## Danio rerio nsdhl, Sterol-4-alpha-carboxylate 3-dehydrogenase, decarboxylating [Q566U2]

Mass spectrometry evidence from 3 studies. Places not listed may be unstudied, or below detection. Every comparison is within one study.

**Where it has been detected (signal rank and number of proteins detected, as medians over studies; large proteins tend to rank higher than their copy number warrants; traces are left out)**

PAC2 cells — rank 730 of 6400 (1 study)
liver — rank 1600 of 5200 (1 study)
larval trunk — rank 3500 of 6800 (1 study)